Proximity labelling of N-terminally BirA-tagged PAX3-FOXO1 versus BirA alone in human HEK293T cells

PAX3-FOXO1 is the fusion transcription factor produced by the t(2;13) translocation, and it drives alveolar rhabdomyosarcoma. Here it was fused at its N-terminus to the promiscuous biotin ligase BirA and transiently expressed in HEK293T cells supplied with biotin. Biotinylated neighbouring proteins were captured on streptavidin and compared with pull-downs from cells expressing BirA alone. This distinguishes proteins near the fusion protein from general background labelling.

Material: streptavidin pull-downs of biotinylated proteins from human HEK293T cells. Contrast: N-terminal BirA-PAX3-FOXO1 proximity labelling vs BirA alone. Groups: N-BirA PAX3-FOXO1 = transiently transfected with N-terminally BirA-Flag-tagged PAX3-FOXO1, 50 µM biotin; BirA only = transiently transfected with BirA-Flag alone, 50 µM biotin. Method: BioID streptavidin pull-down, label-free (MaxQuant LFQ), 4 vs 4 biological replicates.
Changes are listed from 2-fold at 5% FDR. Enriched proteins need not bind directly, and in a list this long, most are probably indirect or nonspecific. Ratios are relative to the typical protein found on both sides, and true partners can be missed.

Of 1511 proteins compared, 317 were enriched.

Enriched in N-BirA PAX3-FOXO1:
Transcription factor 20 (TCF20): 190x, q=0.0001; Probable JmjC domain-containing histone demethylation protein 2C (JMJD1C): 50x, q=0.0003; Nuclear receptor coactivator 2 (NCOA2): 48x, q=3e-05; Chromodomain-helicase-DNA-binding protein 7 (CHD7): 43x, q=3e-05; Lysine-specific demethylase 2B (KDM2B): 34x, q=3e-05; Mastermind-like protein 1 (MAML1): 33x, q=1e-05; Serine/threonine-protein kinase PLK1 (PLK1): 33x, q=2e-06; Nuclear receptor coactivator 3 (NCOA3): 30x, q=9e-05; Importin-7 (IPO7): 29x, q=0.0002; Mitotic deacetylase-associated SANT domain protein (MIDEAS): 27x, q=4e-05; Nuclear receptor corepressor 2 (NCOR2): 26x, q=4e-05.
Forkhead box protein K2 (FOXK2): 22x, q=9e-06; DDB1- and CUL4-associated factor 7 (DCAF7): 21x, q=8e-05; BCL-6 corepressor (BCOR): 20x, q=3e-05; Forkhead box protein K1 (FOXK1): 19x, q=8e-06; Zinc finger protein 512B (ZNF512B): 18x, q=0.0006; Homeobox protein Nkx-2.5 (NKX2-5): 18x, q=0.0004; Bromodomain adjacent to zinc finger domain protein 1A (BAZ1A): 17x, q=0.0002; X-ray repair cross-complementing protein 5 (XRCC5): 17x, q=0.0002; Transducin-like enhancer protein 3 (TLE3): 16x, q=4e-06; DNA topoisomerase 2-beta (TOP2B): 14x, q=0.0001; RNA-binding protein 14 (RBM14): 13x, q=1e-05.
Polycomb group RING finger protein 1 (PCGF1): 13x, q=0.0001; Transducin-like enhancer protein 1 (TLE1): 12x, q=0.001; Ubinuclein-2 (UBN2): 12x, q=0.002; Transcriptional regulator Kaiso (ZBTB33): 11x, q=0.0004; X-ray repair cross-complementing protein 6 (XRCC6): 11x, q=0.0002; Nuclear factor 1 A-type (NFIA): 9.9x, q=0.0003; Propionyl-CoA carboxylase alpha chain, mitochondrial (PCCA): 9.4x, q=0.007; Homeobox protein Hox-B9 (HOXB9): 9.3x, q=0.0005; Transcription factor COE3 (EBF3): 9.2x, q=0.002; Nucleolar transcription factor 1 (UBTF): 8.9x, q=4e-05; RNA-binding protein 5 (RBM5): 8.8x, q=0.0002.
Actin-like protein 6A (ACTL6A): 8.7x, q=0.0003; High mobility group protein HMGI-C (HMGA2): 7.9x, q=0.001; E3 ubiquitin-protein ligase RING2 (RNF2): 7.8x, q=0.0004; Replication factor C subunit 1 (RFC1): 7.8x, q=0.003; Leukocyte receptor cluster member 8 (LENG8): 7.5x, q=0.001; Nuclear receptor coactivator 6 (NCOA6): 7.2x, q=0.0006; Protein MCM10 homolog (MCM10): 7.1x, q=0.001; Zinc finger protein 24 (ZNF24): 7.1x, q=0.0002; Nuclear receptor subfamily 2 group C member 2 (NR2C2): 6.8x, q=0.0005; RNA-binding protein 27 (RBM27): 6.8x, q=0.0003; DNA ligase 3 (LIG3): 6.7x, q=0.001.
SWI/SNF-related matrix-associated actin-dependent regulator of chromatin subfamily A member 4 (SMARCA4): 6.7x, q=0.0007; SWI/SNF complex subunit SMARCC1 (SMARCC1): 6.7x, q=0.005; Tyrosyl-DNA phosphodiesterase 2 (TDP2): 6.6x, q=0.002; Msx2-interacting protein (SPEN): 6.6x, q=0.0002; Zinc finger protein 281 (ZNF281): 6.5x, q=4e-05; AT-rich interactive domain-containing protein 3B (ARID3B): 6.3x, q=5e-05; Casein kinase I isoform alpha (CSNK1A1): 6.2x, q=0.0003; Splicing factor ESS-2 homolog (ESS2): 6.1x, q=0.001; Protein lin-9 homolog (LIN9): 6.1x, q=0.008; Casein kinase I isoform epsilon (CSNK1E): 6.1x, q=0.0004; Centromere protein V (CENPV): 6.1x, q=0.0006.
RNA-binding protein 6 (RBM6): 6.1x, q=0.002; Nuclear receptor corepressor 1 (NCOR1): 6x, q=0.0002; RNA-binding protein 4 (RBM4): 6x, q=0.0003; AT-rich interactive domain-containing protein 3A (ARID3A): 6x, q=0.001; Far upstream element-binding protein 3 (FUBP3): 5.9x, q=0.0005; SNW domain-containing protein 1 (SNW1): 5.8x, q=0.0004; Kinesin-like protein KIF7 (KIF7): 5.8x, q=0.0008; Pre-mRNA-splicing factor SLU7 (SLU7): 5.7x, q=0.002; Cleavage and polyadenylation specificity factor subunit 7 (CPSF7): 5.6x, q=0.0003; Tyrosine-protein kinase BAZ1B (BAZ1B): 5.6x, q=0.001; DBIRD complex subunit ZNF326 (ZNF326): 5.4x, q=0.002.
Poly [ADP-ribose] polymerase 1 (PARP1): 5.2x, q=0.0002; Ligand-dependent nuclear receptor-interacting factor 1 (LRIF1): 5.1x, q=0.01; KH domain-containing RNA-binding protein QKI (QKI): 5.1x, q=0.001; Chromodomain-helicase-DNA-binding protein 1-like (CHD1L): 5x, q=0.001; Helicase SRCAP (SRCAP): 5x, q=0.002; RNA-binding protein 33 (RBM33): 5x, q=0.0005; U3 small nucleolar RNA-associated protein 14 homolog A (UTP14A): 5x, q=0.007; Adapter molecule crk (CRK): 5x, q=0.0009; E3 ubiquitin-protein ligase UHRF1 (UHRF1): 5x, q=0.01; Protein lin-54 homolog (LIN54): 4.9x, q=0.0002; Pre-mRNA-splicing factor RBM22 (RBM22): 4.8x, q=0.0004.
Core histone macro-H2A.2 (MACROH2A2): 4.7x, q=0.002; G2 and S phase-expressed protein 1 (GTSE1): 4.7x, q=0.001; FACT complex subunit SSRP1 (SSRP1): 4.7x, q=0.0004; Zinc finger protein 148 (ZNF148): 4.6x, q=0.003; Chromobox protein homolog 5 (CBX5): 4.6x, q=0.0003; Cleavage and polyadenylation specificity factor subunit 5 (NUDT21): 4.6x, q=0.0004; Methyl-CpG-binding protein 2 (MECP2): 4.6x, q=0.005; Transcription factor Jun (JUN): 4.5x, q=0.002; Methylcrotonoyl-CoA carboxylase subunit alpha, mitochondrial (MCCC1): 4.5x, q=0.006; Nuclear receptor coactivator 5 (NCOA5): 4.5x, q=0.002; Cleavage and polyadenylation specificity factor subunit 6 (CPSF6): 4.4x, q=0.0004.
Polymerase delta-interacting protein 3 (POLDIP3): 4.4x, q=0.001; Heterogeneous nuclear ribonucleoprotein H3 (HNRNPH3): 4.4x, q=0.002; Segment polarity protein dishevelled homolog DVL-2 (DVL2): 4.3x, q=0.0005; Methylcrotonoyl-CoA carboxylase beta chain, mitochondrial (MCCC2): 4.3x, q=0.005; Segment polarity protein dishevelled homolog DVL-3 (DVL3): 4.3x, q=0.001; Splicing factor, proline- and glutamine-rich (SFPQ): 4.3x, q=0.001; G protein pathway suppressor 2 (GPS2): 4.3x, q=0.0006; Chromatin assembly factor 1 subunit A (CHAF1A): 4.3x, q=0.003; Transcriptional coactivator YAP1 (YAP1): 4.3x, q=0.001; Non-POU domain-containing octamer-binding protein (NONO): 4.2x, q=0.001; Crk-like protein (CRKL): 4.1x, q=0.0002.
Histone H2A type 1-C (H2AC6/H2AC25/H2AC4): 4x, q=0.0002; Histone H2B type 2-E (H2BC21/H2BC3/H2BC17/…): 4x, q=0.0004; RNA-binding protein 10 (RBM10): 4x, q=0.003; Aurora kinase A (AURKA): 3.9x, q=0.04; Lysine-specific histone demethylase 1A (KDM1A): 3.9x, q=0.005; Periphilin-1 (PPHLN1): 3.9x, q=0.002; Nuclear inhibitor of protein phosphatase 1 (PPP1R8): 3.8x, q=0.03; Nuclear RNA export factor 1 (NXF1): 3.8x, q=0.002; DNA topoisomerase 2-alpha (TOP2A): 3.8x, q=0.0002; Structural maintenance of chromosomes flexible hinge domain-containing protein 1 (SMCHD1): 3.7x, q=0.002; FACT complex subunit SPT16 (SUPT16H): 3.7x, q=0.0004.
Probable ATP-dependent RNA helicase DDX5 (DDX5): 3.6x, q=0.0006; pre-mRNA 3' end processing protein WDR33 (WDR33): 3.6x, q=0.005; Acetyl-CoA carboxylase 1 (ACACA): 3.6x, q=0.005; mRNA export factor RAE1 (RAE1): 3.6x, q=0.001; Heterogeneous nuclear ribonucleoprotein M (HNRNPM): 3.5x, q=0.0006; Protein AATF (AATF): 3.5x, q=0.008; Zinc finger protein with KRAB and SCAN domains 4 (ZKSCAN4): 3.5x, q=0.003; Nuclear pore complex protein Nup98-Nup96 (NUP98): 3.4x, q=0.002; Histone acetyltransferase KAT5 (KAT5): 3.4x, q=0.04; Zinc finger protein 644 (ZNF644): 3.4x, q=0.02; U3 small nucleolar RNA-associated protein 4 homolog (UTP4): 3.4x, q=0.04.
Mediator of DNA damage checkpoint protein 1 (MDC1): 3.4x, q=0.0006; Heterogeneous nuclear ribonucleoprotein A0 (HNRNPA0): 3.3x, q=0.0008; Genetic suppressor element 1 (GSE1): 3.3x, q=0.02; Coiled-coil and C2 domain-containing protein 1A (CC2D1A): 3.3x, q=0.04; DDB1- and CUL4-associated factor 13 (DCAF13): 3.3x, q=0.005; Splicing factor Cactin (CACTIN): 3.3x, q=0.005; Non-histone chromosomal protein HMG-17 (HMGN2): 3.2x, q=0.02; Pre-mRNA cleavage complex 2 protein Pcf11 (PCF11): 3.2x, q=0.005; Bromodomain-containing protein 4 (BRD4): 3.2x, q=0.0005; Histone H4 (H4C1): 3.2x, q=0.0008; Core histone macro-H2A.1 (MACROH2A1): 3.2x, q=0.002.
Zinc finger protein 503 (ZNF503): 3.2x, q=0.03; Non-histone chromosomal protein HMG-14 (HMGN1): 3.2x, q=0.007; High mobility group protein HMG-I/HMG-Y (HMGA1): 3.2x, q=0.001; Peptidyl-prolyl cis-trans isomerase-like 1 (PPIL1): 3.2x, q=0.02; Centrosomal protein of 131 kDa (CEP131): 3.1x, q=0.003; Nucleoside diphosphate kinase homolog 7 (NME7): 3.1x, q=0.005; Angiomotin (AMOT): 3.1x, q=0.002; Signal transducer and activator of transcription 3 (STAT3): 3.1x, q=0.003; Multifunctional protein CAD (CAD): 3.1x, q=0.03; DNA polymerase eta (POLH): 3x, q=0.01; Replication protein A 14 kDa subunit (RPA3): 3x, q=0.03.
Chromodomain-helicase-DNA-binding protein 1 (CHD1): 3x, q=0.01; Histone-lysine N-methyltransferase 2A (KMT2A): 3x, q=0.006; Activity-dependent neuroprotector homeobox protein (ADNP): 3x, q=0.0007; Histone H2A type 2-C (H2AC20/H2AC18): 3x, q=0.002; Paraspeckle component 1 (PSPC1): 2.9x, q=0.02; REST corepressor 1 (RCOR1): 2.9x, q=0.006; Transcriptional adapter 3 (TADA3): 2.9x, q=0.008; Cyclin-dependent kinase 9 (CDK9): 2.9x, q=0.007; Kinesin-like protein KIF23 (KIF23): 2.9x, q=0.004; PC4 and SFRS1-interacting protein (PSIP1): 2.9x, q=0.002; Histone H2B type 1-M (H2BC14/H2BC15/H2BC9/…): 2.9x, q=0.002.
Histone deacetylase 2 (HDAC2): 2.9x, q=0.002; RNA-binding protein Raly (RALY): 2.9x, q=0.004; Transcription factor Dp-1 (TFDP1): 2.8x, q=0.006; Centrosomal protein of 85 kDa (CEP85): 2.8x, q=0.01; PHD finger protein 21A (PHF21A): 2.8x, q=0.02; Tudor domain-containing protein 3 (TDRD3): 2.8x, q=0.03; Zinc finger protein 280C (ZNF280C): 2.8x, q=0.003; Splicing factor 1 (SF1): 2.8x, q=0.008; TATA-binding protein-associated factor 2N (TAF15): 2.8x, q=0.003; DNA topoisomerase 1 (TOP1): 2.8x, q=0.002; Transcriptional repressor protein YY1 (YY1): 2.8x, q=0.02.
SWI/SNF-related matrix-associated actin-dependent regulator of chromatin subfamily A member 5 (SMARCA5): 2.7x, q=0.001; Pogo transposable element with ZNF domain (POGZ): 2.7x, q=0.02; SURP and G-patch domain-containing protein 1 (SUGP1): 2.7x, q=0.003; Histone H2A.V (H2AZ2/H2AZ1): 2.7x, q=0.002; Transcription intermediary factor 1-alpha (TRIM24): 2.7x, q=0.003; Heat shock cognate 71 kDa protein (HSPA8): 2.7x, q=0.002; Scaffold attachment factor B1 (SAFB): 2.7x, q=0.003; RecQ-like DNA helicase BLM (BLM): 2.7x, q=0.03; KH domain-containing, RNA-binding, signal transduction-associated protein 1 (KHDRBS1): 2.7x, q=0.009; Borealin (CDCA8): 2.7x, q=0.007; Trinucleotide repeat-containing gene 6B protein (TNRC6B): 2.7x, q=0.003.
Heterogeneous nuclear ribonucleoprotein H2 (HNRNPH2): 2.7x, q=0.005; Recombining binding protein suppressor of hairless (RBPJ): 2.6x, q=0.02; Heterogeneous nuclear ribonucleoproteins A2/B1 (HNRNPA2B1): 2.6x, q=0.001; Cyclin-T1 (CCNT1): 2.6x, q=0.003; RNA-binding protein 42 (RBM42): 2.6x, q=0.04; Trinucleotide repeat-containing gene 6A protein (TNRC6A): 2.6x, q=0.02; Targeting protein for Xklp2 (TPX2): 2.6x, q=0.004; Heterogeneous nuclear ribonucleoprotein H (HNRNPH1): 2.6x, q=0.001; Chromatin assembly factor 1 subunit B (CHAF1B): 2.6x, q=0.01; Chromatin modification-related protein MEAF6 (MEAF6): 2.6x, q=0.04; Regulator of chromosome condensation (RCC1): 2.5x, q=0.02.
Casein kinase II subunit beta (CSNK2B): 2.5x, q=0.01; E3 ubiquitin-protein ligase TRIM33 (TRIM33): 2.5x, q=0.006; Eukaryotic translation initiation factor 4E transporter (EIF4ENIF1): 2.5x, q=0.01; Histone-binding protein RBBP4 (RBBP4): 2.5x, q=0.009; Vacuolar protein sorting-associated protein 72 homolog (VPS72): 2.5x, q=0.02; 5'-3' exoribonuclease 1 (XRN1): 2.5x, q=0.004; Proliferation marker protein Ki-67 (MKI67): 2.5x, q=0.003; E1A-binding protein p400 (EP400): 2.5x, q=0.005; Heterogeneous nuclear ribonucleoproteins C1/C2 (HNRNPC/HNRNPCL1/HNRNPCL2/…): 2.5x, q=0.003; Crooked neck-like protein 1 (CRNKL1): 2.5x, q=0.006; Histone deacetylase 1 (HDAC1): 2.5x, q=0.005.
Spindlin-1 (SPIN1): 2.4x, q=0.03; Alpha-globin transcription factor CP2 (TFCP2): 2.4x, q=0.006; Metastasis-associated protein MTA1 (MTA1): 2.4x, q=0.03; Histone H3.1 (H3C1/H3-4/H3-5): 2.4x, q=0.006; Serine/threonine-protein phosphatase 2A 55 kDa regulatory subunit B alpha isoform (PPP2R2A): 2.4x, q=0.02; M-phase phosphoprotein 8 (MPHOSPH8): 2.4x, q=0.05; Protein PRRC2B (PRRC2B): 2.4x, q=0.003; Serine/arginine-rich splicing factor 9 (SRSF9): 2.4x, q=0.02; Heterogeneous nuclear ribonucleoprotein F (HNRNPF): 2.4x, q=0.005; Chromobox protein homolog 2 (CBX2): 2.3x, q=0.04; RNA-binding protein 15 (RBM15): 2.3x, q=0.008.
Protein argonaute-2 (AGO2): 2.3x, q=0.007; YEATS domain-containing protein 2 (YEATS2): 2.3x, q=0.01; Heterogeneous nuclear ribonucleoprotein D-like (HNRNPDL): 2.3x, q=0.009; Dolichyl-diphosphooligosaccharide--protein glycosyltransferase subunit 1 (RPN1): 2.3x, q=0.01; DnaJ homolog subfamily A member 1 (DNAJA1): 2.3x, q=0.02; SWI/SNF-related matrix-associated actin-dependent regulator of chromatin subfamily E member 1 (SMARCE1): 2.3x, q=0.01; Proline-rich protein PRCC (PRCC): 2.3x, q=0.02; DNA methyltransferase 1-associated protein 1 (DMAP1): 2.3x, q=0.009; Remodeling and spacing factor 1 (RSF1): 2.3x, q=0.05; Casein kinase II subunit alpha' (CSNK2A2): 2.3x, q=0.02; Histone-lysine N-methyltransferase EHMT1 (EHMT1): 2.3x, q=0.007.
BAG family molecular chaperone regulator 2 (BAG2): 2.3x, q=0.02; Serine/arginine-rich splicing factor 10 (SRSF10): 2.3x, q=0.008; Tubulin beta-4B chain (TUBB4B): 2.2x, q=0.003; Protein argonaute-3 (AGO3): 2.2x, q=0.04; Scaffold attachment factor B2 (SAFB2): 2.2x, q=0.02; Zinc finger protein 318 (ZNF318): 2.2x, q=0.005; Replication protein A 70 kDa DNA-binding subunit (RPA1): 2.2x, q=0.03; Protein Red (IK): 2.2x, q=0.04; Chromodomain-helicase-DNA-binding protein 4 (CHD4): 2.1x, q=0.005; Tubulin beta chain (TUBB): 2.1x, q=0.007; SURP and G-patch domain-containing protein 2 (SUGP2): 2.1x, q=0.02.
Ubiquitin carboxyl-terminal hydrolase 7 (USP7): 2.1x, q=0.02; Coiled-coil domain-containing protein 174 (CCDC174): 2.1x, q=0.04; Polypyrimidine tract-binding protein 1 (PTBP1): 2x, q=0.02; NF-kappa-B-repressing factor (NKRF): 2x, q=0.04; Heterogeneous nuclear ribonucleoprotein U-like protein 1 (HNRNPUL1): 2x, q=0.02; Heterogeneous nuclear ribonucleoprotein A3 (HNRNPA3): 2x, q=0.01; Heterogeneous nuclear ribonucleoprotein U (HNRNPU): 2x, q=0.01.

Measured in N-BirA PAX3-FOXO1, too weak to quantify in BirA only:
Homeobox protein Hox-D13 (HOXD13): 4/4 replicates; Ras-responsive element-binding protein 1 (RREB1): 4/4 replicates; Transcription factor GATA-4 (GATA4): 4/4 replicates; ALX homeobox protein 1 (ALX1): 4/4 replicates; Pituitary homeobox 1 (PITX1): 4/4 replicates; Sal-like protein 1 (SALL1): 4/4 replicates; Protein capicua homolog (CIC): 4/4 replicates; Zinc finger transcription factor Trps1 (TRPS1): 4/4 replicates; Rotatin (RTTN): 4/4 replicates; Aryl hydrocarbon receptor nuclear translocator (ARNT): 4/4 replicates; Transducin-like enhancer protein 4 (TLE4): 4/4 replicates; Cyclic AMP-responsive element-binding protein 1 (CREB1): 4/4 replicates; Histone-lysine N-methyltransferase 2C (KMT2C): 4/4 replicates; Proline-rich protein 12 (PRR12): 4/4 replicates.
DNA-binding protein SATB2 (SATB2): 4/4 replicates; Protein O-linked-mannose beta-1,4-N-acetylglucosaminyltransferase 2 (POMGNT2): 4/4 replicates; Bromodomain adjacent to zinc finger domain protein 2A (BAZ2A): 4/4 replicates; Homeobox protein aristaless-like 4 (ALX4): 4/4 replicates; Homeobox protein CDX-2 (CDX2): 4/4 replicates; Coiled-coil domain-containing protein 77 (CCDC77): 4/4 replicates; Microphthalmia-associated transcription factor (MITF): 4/4 replicates; MORC family CW-type zinc finger protein 4 (MORC4): 4/4 replicates; POZ-, AT hook-, and zinc finger-containing protein 1 (PATZ1): 4/4 replicates; Cyclic AMP-responsive element-binding protein 5 (CREB5): 4/4 replicates; Homeobox protein DLX-1 (DLX1): 4/4 replicates; Small ubiquitin-related modifier 4 (SUMO4/SUMO2/SUMO3): 4/4 replicates; Paired box protein Pax-6 (PAX6): 4/4 replicates; Homeobox protein Hox-D11 (HOXD11): 4/4 replicates.
Transcriptional enhancer factor TEF-1 (TEAD1/TEAD3/TEAD2): 4/4 replicates; Pituitary homeobox 2 (PITX2): 4/4 replicates; Histone-lysine N-methyltransferase MECOM (MECOM): 4/4 replicates; Chromatin remodeling regulator CECR2 (CECR2): 4/4 replicates; RNA-binding protein 48 (RBM48): 4/4 replicates; POC1 centriolar protein homolog A (POC1A): 4/4 replicates; Homeobox protein Hox-C11 (HOXC11): 4/4 replicates; Fibrosin-1-like protein (FBRSL1): 4/4 replicates; Cytochrome c oxidase assembly factor 7 (COA7): 4/4 replicates; Methylcytosine dioxygenase TET2 (TET2): 4/4 replicates; PH-interacting protein (PHIP): 4/4 replicates; Zinc finger and BTB domain-containing protein 9 (ZBTB9): 4/4 replicates; Zinc finger MIZ domain-containing protein 1 (ZMIZ1): 4/4 replicates; Putative RNA-binding protein 15B (RBM15B): 4/4 replicates.
Zinc finger protein ubi-d4 (DPF2): 4/4 replicates; A-kinase anchor protein 8-like (AKAP8L): 4/4 replicates; PHD finger protein 14 (PHF14): 4/4 replicates; Histone-lysine N-methyltransferase 2D (KMT2D): 4/4 replicates; Mediator of RNA polymerase II transcription subunit 12 (MED12): 4/4 replicates; Transcription factor SPT20 homolog (SUPT20H): 4/4 replicates; SAGA-associated factor 29 (SGF29): 4/4 replicates; Mediator of RNA polymerase II transcription subunit 15 (MED15): 4/4 replicates; Ubiquitin carboxyl-terminal hydrolase CYLD (CYLD): 4/4 replicates; Homeobox protein Hox-C13 (HOXC13): 4/4 replicates; Lymphoid enhancer-binding factor 1 (LEF1): 4/4 replicates; Lipoamide acyltransferase component of branched-chain alpha-keto acid dehydrogenase complex, mitochondrial (DBT): 4/4 replicates; DnaJ homolog subfamily C member 10 (DNAJC10): 4/4 replicates; Nucleosome-remodeling factor subunit BPTF (BPTF): 4/4 replicates.
E3 SUMO-protein ligase PIAS1 (PIAS1): 4/4 replicates; Nuclear factor of activated T-cells, cytoplasmic 1 (NFATC1): 4/4 replicates; Single-stranded DNA-binding protein 3 (SSBP3): 4/4 replicates; Transcription factor Sp9 (SP9): 4/4 replicates; Homeobox protein Hox-D3 (HOXD3): 4/4 replicates; Protein FAM83H (FAM83H): 4/4 replicates; Protein lin-37 homolog (LIN37): 4/4 replicates; Transcription factor Gibbin (AHDC1): 4/4 replicates; CDP-diacylglycerol--inositol 3-phosphatidyltransferase (CDIPT): 4/4 replicates; Transcription factor 12 (TCF12): 4/4 replicates; Protein fantom (RPGRIP1L): 4/4 replicates; ETS translocation variant 3 (ETV3): 4/4 replicates; Cell division cycle-associated protein 2 (CDCA2): 4/4 replicates; Lysine-specific demethylase 2A (KDM2A): 4/4 replicates.
Histone-lysine N-methyltransferase PRDM16 (PRDM16): 4/4 replicates; SWI/SNF-related matrix-associated actin-dependent regulator of chromatin subfamily A member 1 (SMARCA1): 4/4 replicates; Mediator of RNA polymerase II transcription subunit 8 (MED8): 4/4 replicates; Helicase ARIP4 (RAD54L2): 4/4 replicates; Zinc finger protein 516 (ZNF516): 4/4 replicates; Pre-mRNA-processing factor 17 (CDC40): 4/4 replicates; Centrosome and spindle pole-associated protein 1 (CSPP1): 4/4 replicates; Thioredoxin domain-containing protein 5 (TXNDC5): 4/4 replicates; Chromodomain-helicase-DNA-binding protein 6 (CHD6): 4/4 replicates.

The enriched proteins are dominated by transcriptional coregulators: nuclear receptor coactivators NCOA2 and NCOA3, the corepressors NCOR2 and BCOR, Groucho/TLE family members, and chromatin enzymes such as KDM2B, JMJD1C and CHD7. PLK1, a known PAX3-FOXO1 partner, is also enriched. Proximity labelling reports neighbourhood rather than direct binding, and the bait was overexpressed in a kidney-derived line rather than in rhabdomyosarcoma cells.